## YBEY, Endoribonuclease YBEY, chloroplastic, Arabidopsis thaliana

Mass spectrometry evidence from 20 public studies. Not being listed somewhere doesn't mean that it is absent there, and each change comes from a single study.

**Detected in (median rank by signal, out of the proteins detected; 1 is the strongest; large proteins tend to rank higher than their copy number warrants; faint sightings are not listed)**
shoot | #1800 of 4100 (4 studies, 1100 to 3700)
leaf | #1600 of 3100 (2 studies, 1300 to 2000)
seedling | #2200 of 5400 (8 studies, middle half 1700 to 2500)
root | #2100 of 4700 (2 studies, 1500 to 2800)
mature pollen | #2100 of 3700 (1 study)
whole plant | #3200 of 5600 (4 studies, 2400 to 4200)
seed | #5200 of 7800 (1 study)

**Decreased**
Arabidopsis thaliana plants | nitrogen starvation vs control with nitrogen, in atg5 knockout | 1.6x (n=4)
Arabidopsis thaliana plants | nitrogen starvation vs control with nitrogen, in atg7 knockout | 1.6x (n=4)
Arabidopsis thaliana plants | nitrogen starvation vs control with nitrogen, in atg8 nine-gene mutant | 1.6x (n=4)